# TG 18:0_30:2

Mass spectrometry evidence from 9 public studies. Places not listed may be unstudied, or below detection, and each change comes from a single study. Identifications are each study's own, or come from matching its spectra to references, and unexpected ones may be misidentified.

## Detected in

- blood plasma (Homo sapiens)	3 studies
- blood serum (Homo sapiens)	1 study
- MCF-7 cells (Homo sapiens)	1 study
- T-47D cells (Homo sapiens)	1 study
- A549 cells (Homo sapiens)	1 study
- liver (Mus musculus)	1 study
- white adipose tissue (Myotis lucifugus)	1 study

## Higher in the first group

- TLR3 ligand (48 h) vs no ligand, both preloaded with acetylated LDL — bone marrow-derived macrophages from male C57BL/6J mice — quantified only in TLR3 + AcLDL (n=4)
- TLR4 ligand (48 h) vs no ligand, both preloaded with acetylated LDL — bone marrow-derived macrophages from male C57BL/6J mice — quantified only in TLR4 + AcLDL (n=4)
- TLR7 ligand (48 h) vs no ligand, both preloaded with acetylated LDL — bone marrow-derived macrophages from male C57BL/6J mice — quantified only in TLR7 + AcLDL (n=4)
- giredestrant plus palbociclib (7 days) vs DMSO — human MCF-7 breast cancer cells — 2.2× (n=4)

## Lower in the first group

- chronic 10% CCl4 vs olive oil control — liver of adult male mice — 1.8× (n=6)
- giredestrant (1 nM, 7 days) vs DMSO — human T-47D breast cancer cells — 1.6× (n=4)